Title: Human tumor-cell proteins in LNCaP prostate cancer xenografts grown in mice (rows 1–299 of 1499)

LNCaP is an androgen-sensitive human prostate cancer cell line. Here LNCaP cells carrying a red fluorescent protein control construct were grown as tumors in intact male mice, and the tumors were analysed whole. Spectra were searched against human proteins. The study set out to discard peptides that also matched mouse proteins, to focus on the human tumor cells rather than the mouse host tissue.

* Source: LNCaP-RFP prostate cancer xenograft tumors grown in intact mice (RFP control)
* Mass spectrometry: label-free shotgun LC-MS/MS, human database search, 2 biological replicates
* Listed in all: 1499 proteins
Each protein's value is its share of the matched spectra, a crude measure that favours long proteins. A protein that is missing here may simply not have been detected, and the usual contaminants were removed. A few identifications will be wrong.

TUBB: 14000 ppm; ENO1: 12000 ppm; ACTG1: 12000 ppm; MYH9: 11000 ppm; TUBA1B: 9900 ppm; GAPDH: 9600 ppm; PKM: 9300 ppm; HSPA8: 8600 ppm; HSP90AB1: 8400 ppm.
CKB: 7800 ppm; CLTC: 7700 ppm; PGK1: 7600 ppm; EEF2: 7600 ppm; EEF1A1P5: 7400 ppm; LDHA: 6600 ppm; HSPD1: 6600 ppm; KRT8: 6000 ppm; ATP5F1B: 5700 ppm.
KRT18: 5100 ppm; HSPA5: 5100 ppm; VCP: 5000 ppm; H2BC12: 4500 ppm; PPIA: 4500 ppm; H4C1: 4300 ppm; HSP90B1: 4300 ppm; ALDOA: 4200 ppm; TPI1: 4100 ppm.
HNRNPK: 4000 ppm; FOLH1: 4000 ppm; FLNB: 3800 ppm; PGAM1: 3700 ppm; FASN: 3700 ppm; H2AC4: 3700 ppm; HNRNPA1: 3600 ppm; ATP5F1A: 3600 ppm; GPI: 3600 ppm.
ATP1A1: 3500 ppm; FLNA: 3500 ppm; HSPA9: 3500 ppm; PRKDC: 3400 ppm; PDIA3: 3400 ppm; CFL1: 3300 ppm; HSP90AA1: 3300 ppm; MAOA: 3300 ppm; MDH2: 3300 ppm.
HNRNPU: 3200 ppm; VDAC1: 3200 ppm; EIF4A1: 3100 ppm; LCP1: 2900 ppm; FN1: 2900 ppm; CALR: 2900 ppm; P4HB: 2900 ppm; COL12A1: 2900 ppm; ACTN4: 2900 ppm.
YWHAE: 2800 ppm; PRDX6: 2800 ppm; XRCC5: 2700 ppm; SORD: 2700 ppm; GDI2: 2700 ppm; NPM1: 2700 ppm; LAMC1: 2600 ppm; MYO6: 2600 ppm; FGB: 2600 ppm.
YWHAZ: 2600 ppm; IDH1: 2500 ppm; PRDX2: 2400 ppm; UBA1: 2400 ppm; VIM: 2400 ppm; CNDP2: 2300 ppm; NME2: 2300 ppm; TUBB4B: 2300 ppm; XRCC6: 2300 ppm.
EEF1G: 2200 ppm; AHNAK: 2200 ppm; ARF1: 2200 ppm; LAMB1: 2200 ppm; ECH1: 2200 ppm; TRIM28: 2100 ppm; HADHA: 2100 ppm; DYNC1H1: 2100 ppm; HNRNPA2B1: 2100 ppm.
AHCY: 2000 ppm; NCL: 2000 ppm; HNRNPM: 2000 ppm; ANK1: 2000 ppm; NUMA1: 2000 ppm; ALB: 2000 ppm; GANAB: 2000 ppm; ACTC1: 1900 ppm; DHRS7: 1900 ppm.
EPRS1: 1900 ppm; PPIB: 1900 ppm; ILF3: 1900 ppm; CCT2: 1900 ppm; PABPC1: 1900 ppm; SLC25A6: 1900 ppm; SND1: 1900 ppm; YBX1: 1800 ppm; RPS3: 1800 ppm.
SPTB: 1800 ppm; PARK7: 1800 ppm; GLO1: 1800 ppm; AARS1: 1800 ppm; ACADVL: 1800 ppm; CALM1: 1800 ppm; IDH2: 1800 ppm; COPA: 1800 ppm; PHGDH: 1700 ppm.
UQCRC1: 1700 ppm; HSPA4: 1700 ppm; RPS3A: 1700 ppm; CCT4: 1700 ppm; MATR3: 1700 ppm; LDHB: 1700 ppm; PPP2R1A: 1700 ppm; FGG: 1600 ppm; PRDX1: 1600 ppm.
ALDOC: 1600 ppm; SORCS1: 1600 ppm; CTNNA1: 1600 ppm; EIF5A: 1600 ppm; CA2: 1600 ppm; DHX9: 1600 ppm; EPPK1: 1600 ppm; NME1: 1600 ppm; TLN1: 1600 ppm.
COPB1: 1500 ppm; KPNB1: 1500 ppm; RPL4: 1500 ppm; RPL6: 1500 ppm; PDIA4: 1500 ppm; ANXA5: 1500 ppm; HYOU1: 1500 ppm; LMNA: 1500 ppm; VCL: 1500 ppm.
CANX: 1500 ppm; GSTM3: 1500 ppm; PAICS: 1500 ppm; ETFA: 1500 ppm; RPS4X: 1500 ppm; MYL6: 1400 ppm; SFPQ: 1400 ppm; RPS2: 1400 ppm; HSPE1: 1400 ppm.
APEX1: 1400 ppm; HSD17B4: 1400 ppm; RACK1: 1400 ppm; HNRNPH1: 1400 ppm; H3C1: 1400 ppm; EEF1A1: 1400 ppm, detected in 1 of 2; CAND1: 1400 ppm; CCT3: 1400 ppm; H2AC20: 1400 ppm.
UQCRC2: 1400 ppm; EEF1A2: 1400 ppm; SELENBP1: 1400 ppm; ILF2: 1400 ppm; LAMA1: 1400 ppm; CAT: 1400 ppm; SET: 1400 ppm; ECHS1: 1400 ppm; VDAC2: 1400 ppm.
HNRNPD: 1400 ppm; SERBP1: 1400 ppm; HNRNPL: 1300 ppm; TPT1: 1300 ppm; PHB1: 1300 ppm; CSE1L: 1300 ppm; ACO2: 1300 ppm; FTH1: 1300 ppm; HMGB1: 1300 ppm.
TKT: 1300 ppm; PPA1: 1300 ppm; EIF4G1: 1300 ppm; WDR1: 1300 ppm; ATP5IF1: 1300 ppm; GOT2: 1300 ppm; RPL15: 1300 ppm; PA2G4: 1300 ppm; CKAP4: 1300 ppm.
PHB2: 1200 ppm; RPL7A: 1200 ppm; MACROH2A1: 1200 ppm; TUFM: 1200 ppm; FKBP4: 1200 ppm; DSTN: 1200 ppm; RPL7: 1200 ppm; RPL3: 1200 ppm; CCT5: 1200 ppm.
RPLP0: 1200 ppm; ATP2A2: 1200 ppm; ATIC: 1200 ppm; HNRNPC: 1200 ppm; MSN: 1200 ppm; PSMA1: 1200 ppm; RPS8: 1200 ppm; VARS1: 1200 ppm; TCP1: 1200 ppm.
LMNB1: 1200 ppm; FH: 1200 ppm; ANXA2: 1200 ppm; RPLP2: 1200 ppm; PDIA6: 1200 ppm; RBM3: 1200 ppm; RRBP1: 1200 ppm; HSPB1: 1100 ppm; SLC25A3: 1100 ppm.
PRKCSH: 1100 ppm; SLC25A5: 1100 ppm; PGD: 1100 ppm; STK39: 1100 ppm; DARS1: 1100 ppm; MAP4: 1100 ppm; HSPA1A: 1100 ppm; CCT7: 1100 ppm; SYNCRIP: 1100 ppm.
PCBP2: 1100 ppm; RPL5: 1100 ppm; RPS17: 1100 ppm; PSMD1: 1100 ppm; YWHAG: 1100 ppm; RPS10: 1100 ppm; CPS1: 1100 ppm, detected in 1 of 2; AKR1A1: 1100 ppm; PSMD2: 1100 ppm.
JUP: 1100 ppm; OGDH: 1100 ppm; RHOA: 1100 ppm; YWHAQ: 1100 ppm; ACLY: 1100 ppm; HK1: 1100 ppm; GLUD1: 1100 ppm; PSMC2: 1100 ppm; ACAT1: 1000 ppm.
COPG1: 1000 ppm; SERPINC1: 1000 ppm; ANXA7: 1000 ppm; RAB5C: 1000 ppm; NDRG1: 1000 ppm; CTSD: 1000 ppm; RDH11: 1000 ppm; H2AX: 1000 ppm; SSB: 1000 ppm.
PRMT1: 1000 ppm; RAB1B: 1000 ppm; COPB2: 1000 ppm; PRDX4: 1000 ppm; DDX39B: 1000 ppm; PTBP1: 1000 ppm; MYH10: 1000 ppm; CSRP1: 990 ppm; YWHAB: 980 ppm.
TAGLN2: 980 ppm; HSD17B10: 980 ppm; HNRNPA3: 970 ppm; NONO: 970 ppm; H1-4: 970 ppm; NAP1L1: 970 ppm; RBMX: 960 ppm; PEBP1: 960 ppm; MTHFD1: 960 ppm.
PRDX5: 960 ppm; RAD23B: 950 ppm; RAN: 950 ppm; STIP1: 950 ppm; RPS9: 950 ppm; AIFM1: 950 ppm; USP14: 950 ppm; AKR1B1: 940 ppm; CYCS: 940 ppm.
ARHGDIA: 940 ppm; CCT8: 940 ppm; C1QBP: 930 ppm; BLVRB: 930 ppm; TALDO1: 930 ppm; USP5: 910 ppm; FECH: 910 ppm; PFN1: 910 ppm; PSMA5: 910 ppm.
H1-5: 910 ppm; TARS1: 910 ppm; FBN1: 900 ppm; NPEPPS: 900 ppm; CKMT1A: 900 ppm; UBC: 900 ppm, detected in 1 of 2; CCT6A: 890 ppm; PFKL: 890 ppm; PCNA: 890 ppm.
PLEC: 880 ppm; SF3B1: 870 ppm; PSMD11: 870 ppm; DDX3X: 870 ppm; RPS18: 860 ppm; DHX15: 860 ppm; TAGLN: 860 ppm; MYL12B: 860 ppm; CPNE3: 860 ppm.
NOP58: 850 ppm; NSF: 850 ppm.

Glutamate carboxypeptidase 2 (FOLH1, also called PSMA), a classic prostate cancer marker, ranks high alongside the luminal epithelial keratins 8 and 18 and many glycolytic enzymes, consistent with LNCaP cells. Histone H4 and cytoplasmic actin are identical in human and mouse, yet they rank high here. Their values must therefore include peptides shared with mouse and may partly come from mouse host cells.